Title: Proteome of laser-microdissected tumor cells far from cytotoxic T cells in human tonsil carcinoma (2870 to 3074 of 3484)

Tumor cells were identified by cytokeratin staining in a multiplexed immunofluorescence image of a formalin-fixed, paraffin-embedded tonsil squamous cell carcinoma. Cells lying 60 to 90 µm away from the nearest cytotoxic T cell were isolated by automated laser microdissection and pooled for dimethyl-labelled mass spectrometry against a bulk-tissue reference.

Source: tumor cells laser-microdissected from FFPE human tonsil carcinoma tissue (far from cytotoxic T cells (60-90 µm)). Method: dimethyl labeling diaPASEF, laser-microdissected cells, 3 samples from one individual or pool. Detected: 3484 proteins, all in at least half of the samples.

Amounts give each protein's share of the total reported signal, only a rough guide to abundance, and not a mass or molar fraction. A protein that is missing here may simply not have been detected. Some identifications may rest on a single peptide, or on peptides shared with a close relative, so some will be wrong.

- UBAC2 Ubiquitin-associated domain-containing protein 2 [Q8NBM4] | 46 ppm, seen in 2 of 3
- MICALL1 MICAL-like protein 1 [Q8N3F8] | 46 ppm
- TXNDC12 Thioredoxin domain-containing protein 12 [O95881] | 46 ppm
- CLUH Clustered mitochondria protein homolog [O75153] | 46 ppm
- DHRS1 Dehydrogenase/reductase SDR family member 1 [Q96LJ7] | 46 ppm, seen in 2 of 3
- CDC40 Pre-mRNA-processing factor 17 [O60508] | 46 ppm, seen in 2 of 3
- VTI1B Vesicle transport through interaction with t-SNAREs homolog 1B [Q9UEU0] | 45 ppm, seen in 2 of 3
- SLC25A12 Electrogenic aspartate/glutamate antiporter SLC25A12, mitochondrial [O75746] | 45 ppm
- RTN4IP1 NAD(P)H oxidoreductase RTN4IP1, mitochondrial [Q8WWV3] | 45 ppm
- P4HA2 Prolyl 4-hydroxylase subunit alpha-2 [O15460] | 45 ppm
- TUT1 Speckle targeted PIP5K1A-regulated poly(A) polymerase [Q9H6E5] | 45 ppm, seen in 2 of 3
- RPP30 Ribonuclease P protein subunit p30 [P78346] | 45 ppm
- COPS4 COP9 signalosome complex subunit 4 [Q9BT78] | 45 ppm
- MBLAC2 Acyl-coenzyme A thioesterase MBLAC2 [Q68D91] | 45 ppm
- TICAM2/TMED7 TIR domain-containing adapter molecule 2 [Q86XR7] | 45 ppm
- ANKRD44 Serine/threonine-protein phosphatase 6 regulatory ankyrin repeat subunit B [Q8N8A2] | 45 ppm, seen in 2 of 3
- VPS25 Vacuolar protein-sorting-associated protein 25 [Q9BRG1] | 45 ppm
- PODXL Podocalyxin [O00592] | 45 ppm
- ZC3H15 Zinc finger CCCH domain-containing protein 15 [Q8WU90] | 45 ppm
- CLPTM1 Putative lipid scramblase CLPTM1 [O96005] | 45 ppm, seen in 2 of 3
- DLGAP4 Disks large-associated protein 4 [Q9Y2H0] | 45 ppm
- TBK1 Serine/threonine-protein kinase TBK1 [Q9UHD2] | 45 ppm
- PLXDC2 Plexin domain-containing protein 2 [Q6UX71] | 45 ppm
- MINK1 Misshapen-like kinase 1 [Q8N4C8] | 45 ppm
- INTS14 Integrator complex subunit 14 [Q96SY0] | 45 ppm
- MLYCD Malonyl-CoA decarboxylase, mitochondrial [O95822] | 45 ppm
- AURKB Aurora kinase B [Q96GD4] | 45 ppm, seen in 2 of 3
- RASAL1 RasGAP-activating-like protein 1 [O95294] | 45 ppm
- C8G Complement component C8 gamma chain [P07360] | 45 ppm
- COL10A1 Collagen alpha-1(X) chain [Q03692] | 45 ppm, seen in 2 of 3
- APIP Methylthioribulose-1-phosphate dehydratase [Q96GX9] | 44 ppm, seen in 2 of 3
- OGN Mimecan [P20774] | 44 ppm
- NSUN5 28S rRNA (cytosine-C(5))-methyltransferase [Q96P11] | 44 ppm, seen in 2 of 3
- IPO7 Importin-7 [O95373] | 44 ppm
- STARD5 StAR-related lipid transfer protein 5 [Q9NSY2] | 44 ppm
- VPS39 Vam6/Vps39-like protein [Q96JC1] | 44 ppm
- BUD13 BUD13 homolog [Q9BRD0] | 44 ppm
- ARHGAP5 Rho GTPase-activating protein 5 [Q13017] | 44 ppm
- MBP Myelin basic protein [P02686] | 44 ppm, seen in 2 of 3
- NAXE NAD(P)H-hydrate epimerase [Q8NCW5] | 44 ppm, seen in 2 of 3
- VPS13C Intermembrane lipid transfer protein VPS13C [Q709C8] | 44 ppm
- RAP1GDS1 Rap1 GTPase-GDP dissociation stimulator 1 [P52306] | 44 ppm
- NOSIP Nitric oxide synthase-interacting protein [Q9Y314] | 44 ppm
- YIF1A Protein YIF1A [O95070] | 43 ppm, seen in 2 of 3
- MS4A1 B-lymphocyte antigen CD20 [P11836] | 43 ppm, seen in 2 of 3
- PCDH7 Protocadherin-7 [O60245] | 43 ppm
- TRA2A Transformer-2 protein homolog alpha [Q13595] | 43 ppm
- DNAJC2 DnaJ homolog subfamily C member 2 [Q99543] | 43 ppm, seen in 2 of 3
- STEAP3 Metalloreductase STEAP3 [Q658P3] | 43 ppm, seen in 2 of 3
- LLGL1 Lethal(2) giant larvae protein homolog 1 [Q15334] | 43 ppm
- LRRC1 Leucine-rich repeat-containing protein 1 [Q9BTT6] | 43 ppm
- DBN1 Drebrin [Q16643] | 43 ppm, seen in 2 of 3
- TEP1 Telomerase protein component 1 [Q99973] | 43 ppm
- DHX8 ATP-dependent RNA helicase DHX8 [Q14562] | 43 ppm
- C7 Complement component C7 [P10643] | 43 ppm
- SERPINB12 Serpin B12 [Q96P63] | 43 ppm, seen in 2 of 3
- STX11 Syntaxin-11 [O75558] | 43 ppm
- FANCD2 Fanconi anemia group D2 protein [Q9BXW9] | 43 ppm
- NEDD4L E3 ubiquitin-protein ligase NEDD4-like [Q96PU5] | 42 ppm
- GTF2E2 Transcription initiation factor IIE subunit beta [P29084] | 42 ppm
- PPP1R12C Protein phosphatase 1 regulatory subunit 12C [Q9BZL4] | 42 ppm, seen in 2 of 3
- PLOD2 Procollagen-lysine,2-oxoglutarate 5-dioxygenase 2 [O00469] | 42 ppm
- SLC4A1AP Kanadaptin [Q9BWU0] | 42 ppm
- PRPS1 Ribose-phosphate pyrophosphokinase 1 [P60891] | 42 ppm, seen in 2 of 3
- TEX10 Testis-expressed protein 10 [Q9NXF1] | 42 ppm
- TMEM263 Transmembrane protein 263 [Q8WUH6] | 42 ppm
- MCEE Methylmalonyl-CoA epimerase, mitochondrial [Q96PE7] | 42 ppm, seen in 2 of 3
- MMUT Methylmalonyl-CoA mutase, mitochondrial [P22033] | 42 ppm
- CARHSP1 Calcium-regulated heat-stable protein 1 [Q9Y2V2] | 42 ppm
- NPL N-acetylneuraminate lyase [Q9BXD5] | 42 ppm
- CASP2 Caspase-2 [P42575] | 42 ppm
- EP400 E1A-binding protein p400 [Q96L91] | 42 ppm
- NTPCR Cancer-related nucleoside-triphosphatase [Q9BSD7] | 42 ppm
- METTL1 tRNA (guanine-N(7)-)-methyltransferase [Q9UBP6] | 41 ppm
- RNF139 E3 ubiquitin-protein ligase RNF139 [Q8WU17] | 41 ppm
- RRAS2 Ras-related protein R-Ras2 [P62070] | 41 ppm, seen in 2 of 3
- TNPO3 Transportin-3 [Q9Y5L0] | 41 ppm
- PDZD11 PDZ domain-containing protein 11 [Q5EBL8] | 41 ppm
- CISD1 CDGSH iron-sulfur domain-containing protein 1 [Q9NZ45] | 41 ppm, seen in 2 of 3
- PECAM1 Platelet endothelial cell adhesion molecule [P16284] | 41 ppm, seen in 2 of 3
- NOL11 Nucleolar protein 11 [Q9H8H0] | 41 ppm
- TBC1D9B TBC1 domain family member 9B [Q66K14] | 41 ppm
- HMGCL Hydroxymethylglutaryl-CoA lyase, mitochondrial [P35914] | 41 ppm
- ERBIN Erbin [Q96RT1] | 41 ppm
- PLCD1 1-phosphatidylinositol 4,5-bisphosphate phosphodiesterase delta-1 [P51178] | 41 ppm, seen in 2 of 3
- KDM2A Lysine-specific demethylase 2A [Q9Y2K7] | 40 ppm
- SEC11A Signal peptidase complex catalytic subunit SEC11A [P67812] | 40 ppm
- BAG5 BAG family molecular chaperone regulator 5 [Q9UL15] | 40 ppm
- DERPC Decreased expression in renal and prostate cancer protein [P0CG12] | 40 ppm, seen in 2 of 3
- NUBP1 Cytosolic Fe-S cluster assembly factor NUBP1 [P53384] | 40 ppm, seen in 2 of 3
- NCAPG Condensin complex subunit 3 [Q9BPX3] | 40 ppm
- TRIP13 Pachytene checkpoint protein 2 homolog [Q15645] | 40 ppm
- MRPL9 Large ribosomal subunit protein bL9m [Q9BYD2] | 40 ppm, seen in 2 of 3
- SEC16A Protein transport protein Sec16A [O15027] | 40 ppm, seen in 2 of 3
- EMC1 ER membrane protein complex subunit 1 [Q8N766] | 40 ppm
- TBCE Tubulin-specific chaperone E [Q15813] | 40 ppm, seen in 2 of 3
- SMARCA1 SWI/SNF-related matrix-associated actin-dependent regulator of chromatin subfamily A member 1 [P28370] | 40 ppm
- JADE3 Protein Jade-3 [Q92613] | 40 ppm
- SYNE3 Nesprin-3 [Q6ZMZ3] | 40 ppm, seen in 2 of 3
- ARHGEF6 Rho guanine nucleotide exchange factor 6 [Q15052] | 40 ppm
- MROH1 Maestro heat-like repeat-containing protein family member 1 [Q8NDA8] | 40 ppm
- CYP20A1 Cytochrome P450 20A1 [Q6UW02] | 40 ppm, seen in 2 of 3
- SART1 U4/U6.U5 tri-snRNP-associated protein 1 [O43290] | 40 ppm
- TRIP12 E3 ubiquitin-protein ligase TRIP12 [Q14669] | 40 ppm
- AFM Afamin [P43652] | 40 ppm
- CHAF1A Chromatin assembly factor 1 subunit A [Q13111] | 40 ppm
- F13A1 Coagulation factor XIII A chain [P00488] | 40 ppm
- DHRS3 Short-chain dehydrogenase/reductase 3 [O75911] | 40 ppm
- PEX10 Peroxisome biogenesis factor 10 [O60683] | 39 ppm
- HMGXB4 HMG domain-containing protein 4 [Q9UGU5] | 39 ppm, seen in 2 of 3
- ABHD5 1-acylglycerol-3-phosphate O-acyltransferase ABHD5 [Q8WTS1] | 39 ppm
- INTS4 Integrator complex subunit 4 [Q96HW7] | 39 ppm
- SNX6 Sorting nexin-6 [Q9UNH7] | 39 ppm, seen in 2 of 3
- COL15A1 Collagen alpha-1(XV) chain [P39059] | 39 ppm
- LPCAT3 Lysophospholipid acyltransferase 5 [Q6P1A2] | 39 ppm
- MAP7D1 MAP7 domain-containing protein 1 [Q3KQU3] | 39 ppm
- YARS2 Tyrosine--tRNA ligase, mitochondrial [Q9Y2Z4] | 39 ppm
- MTMR14 Phosphatidylinositol-3,5-bisphosphate 3-phosphatase MTMR14 [Q8NCE2] | 39 ppm
- FBXO45 F-box/SPRY domain-containing protein 1 [P0C2W1] | 39 ppm
- MID1 E3 ubiquitin-protein ligase Midline-1 [O15344] | 39 ppm
- ECT2 Protein ECT2 [Q9H8V3] | 39 ppm
- VPS33B Vacuolar protein sorting-associated protein 33B [Q9H267] | 39 ppm
- QRICH1 Transcriptional regulator QRICH1 [Q2TAL8] | 39 ppm
- OS9 Protein OS-9 [Q13438] | 39 ppm
- SERPING1 Plasma protease C1 inhibitor [P05155] | 39 ppm, seen in 2 of 3
- AP3B1 AP-3 complex subunit beta-1 [O00203] | 39 ppm, seen in 2 of 3
- COPZ1 Coatomer subunit zeta-1 [P61923] | 39 ppm, seen in 2 of 3
- DNAJC19 Mitochondrial import inner membrane translocase subunit TIM14 [Q96DA6] | 39 ppm
- PIP4K2A Phosphatidylinositol 5-phosphate 4-kinase type-2 alpha [P48426] | 38 ppm
- BID BH3-interacting domain death agonist [P55957] | 38 ppm, seen in 2 of 3
- PREX1 Phosphatidylinositol 3,4,5-trisphosphate-dependent Rac exchanger 1 protein [Q8TCU6] | 38 ppm
- SH3PXD2B SH3 and PX domain-containing protein 2B [A1X283] | 38 ppm, seen in 2 of 3
- UFSP2 Ufm1-specific protease 2 [Q9NUQ7] | 38 ppm
- SEC24A Protein transport protein Sec24A [O95486] | 38 ppm, seen in 2 of 3
- CBFB Core-binding factor subunit beta [Q13951] | 38 ppm, seen in 2 of 3
- RNMT mRNA cap guanine-N(7) methyltransferase [O43148] | 38 ppm
- GPS1 COP9 signalosome complex subunit 1 [Q13098] | 38 ppm
- STRBP Spermatid perinuclear RNA-binding protein [Q96SI9] | 38 ppm
- ME1 NADP-dependent malic enzyme [P48163] | 38 ppm, seen in 2 of 3
- CYFIP2 Cytoplasmic FMR1-interacting protein 2 [Q96F07] | 38 ppm
- SOX15 Transcription factor SOX-15 [O60248] | 38 ppm
- WDR3 WD repeat-containing protein 3 [Q9UNX4] | 38 ppm
- EXOC3 Exocyst complex component 3 [O60645] | 38 ppm
- NGLY1 Peptide-N(4)-(N-acetyl-beta-glucosaminyl)asparagine amidase [Q96IV0] | 38 ppm
- CLMN Calmin [Q96JQ2] | 38 ppm
- HECTD3 E3 ubiquitin-protein ligase HECTD3 [Q5T447] | 38 ppm, seen in 2 of 3
- PPFIBP2 Liprin-beta-2 [Q8ND30] | 38 ppm
- PRIM1 DNA primase small subunit [P49642] | 38 ppm, seen in 2 of 3
- ARL8B ADP-ribosylation factor-like protein 8B [Q9NVJ2] | 38 ppm
- FADD FAS-associated death domain protein [Q13158] | 37 ppm, seen in 2 of 3
- PPIL2 RING-type E3 ubiquitin-protein ligase PPIL2 [Q13356] | 37 ppm, seen in 2 of 3
- VTN Vitronectin [P04004] | 37 ppm
- TRMT61A tRNA (adenine(58)-N(1))-methyltransferase catalytic subunit TRMT61A [Q96FX7] | 37 ppm
- RPS6KA3 Ribosomal protein S6 kinase alpha-3 [P51812] | 37 ppm
- TBC1D5 TBC1 domain family member 5 [Q92609] | 37 ppm
- LARS2 Leucine--tRNA ligase, mitochondrial [Q15031] | 37 ppm
- STAM2 Signal transducing adapter molecule 2 [O75886] | 37 ppm
- GABARAPL2 Gamma-aminobutyric acid receptor-associated protein-like 2 [P60520] | 37 ppm, seen in 2 of 3
- SACM1L Phosphatidylinositol-3-phosphatase SAC1 [Q9NTJ5] | 37 ppm
- LITAF Lipopolysaccharide-induced tumor necrosis factor-alpha factor [Q99732] | 37 ppm, seen in 2 of 3
- YTHDC1 YTH domain-containing protein 1 [Q96MU7] | 37 ppm, seen in 2 of 3
- APBB1IP Amyloid beta A4 precursor protein-binding family B member 1-interacting protein [Q7Z5R6] | 37 ppm, seen in 2 of 3
- ESYT2 Extended synaptotagmin-2 [A0FGR8] | 37 ppm
- HCFC1 Host cell factor 1 [P51610] | 36 ppm
- ACSL1 Long-chain-fatty-acid--CoA ligase 1 [P33121] | 36 ppm
- NFRKB Nuclear factor related to kappa-B-binding protein [Q6P4R8] | 36 ppm
- ARHGAP25 Rho GTPase-activating protein 25 [P42331] | 36 ppm
- RNASEH2C Ribonuclease H2 subunit C [Q8TDP1] | 36 ppm, seen in 2 of 3
- PI4KA Phosphatidylinositol 4-kinase alpha [P42356] | 36 ppm
- LIPA Lysosomal acid lipase/cholesteryl ester hydrolase [P38571] | 36 ppm
- ERBB3 Receptor tyrosine-protein kinase erbB-3 [P21860] | 36 ppm, seen in 2 of 3
- SMARCAL1 SWI/SNF-related matrix-associated actin-dependent regulator of chromatin subfamily A-like protein 1 [Q9NZC9] | 36 ppm
- HMOX2 Heme oxygenase 2 [P30519] | 36 ppm, seen in 2 of 3
- KDM3B Lysine-specific demethylase 3B [Q7LBC6] | 36 ppm
- CYP51A1 Lanosterol 14-alpha demethylase [Q16850] | 36 ppm, seen in 2 of 3
- ATG5 Autophagy protein 5 [Q9H1Y0] | 36 ppm
- DOP1B Protein DOP1B [Q9Y3R5] | 36 ppm
- ZCCHC8 Zinc finger CCHC domain-containing protein 8 [Q6NZY4] | 36 ppm
- INPPL1 Phosphatidylinositol 3,4,5-trisphosphate 5-phosphatase 2 [O15357] | 36 ppm
- SH3GLB1 Endophilin-B1 [Q9Y371] | 36 ppm
- SERPINA5 Plasma serine protease inhibitor [P05154] | 36 ppm, seen in 2 of 3
- BASP1 Brain acid soluble protein 1 [P80723] | 36 ppm
- WASHC2C WASH complex subunit 2C [Q9Y4E1] | 36 ppm, seen in 2 of 3
- NCAPD2 Condensin complex subunit 1 [Q15021] | 36 ppm
- CNOT6L CCR4-NOT transcription complex subunit 6-like [Q96LI5] | 36 ppm, seen in 2 of 3
- LY75 Lymphocyte antigen 75 [O60449] | 35 ppm, seen in 2 of 3
- KRT6B Keratin, type II cytoskeletal 6B [P04259] | 35 ppm
- GLRX Glutaredoxin-1 [P35754] | 35 ppm
- CA2 Carbonic anhydrase 2 [P00918] | 35 ppm
- ABHD16A Phosphatidylserine lipase ABHD16A [O95870] | 35 ppm, seen in 2 of 3
- PHAX Phosphorylated adapter RNA export protein [Q9H814] | 35 ppm
- IGF2BP3 Insulin-like growth factor 2 mRNA-binding protein 3 [O00425] | 35 ppm
- DPM1 Dolichol-phosphate mannosyltransferase subunit 1 [O60762] | 35 ppm
- SVIL Supervillin [O95425] | 35 ppm
- MRPS27 Small ribosomal subunit protein mS27 [Q92552] | 35 ppm
- WIPF2 WAS/WASL-interacting protein family member 2 [Q8TF74] | 35 ppm, seen in 2 of 3
- DDR1 Epithelial discoidin domain-containing receptor 1 [Q08345] | 35 ppm
- RAB27B Ras-related protein Rab-27B [O00194] | 35 ppm
- RRP15 RRP15-like protein [Q9Y3B9] | 35 ppm
- MESD LRP chaperone MESD [Q14696] | 35 ppm
- BYSL Bystin [Q13895] | 35 ppm
- VCAN Versican core protein [P13611] | 35 ppm, seen in 2 of 3
- WAS Actin nucleation-promoting factor WAS [P42768] | 35 ppm, seen in 2 of 3
- FYTTD1 UAP56-interacting factor [Q96QD9] | 35 ppm, seen in 2 of 3
- CNPY3 Protein canopy homolog 3 [Q9BT09] | 34 ppm, seen in 2 of 3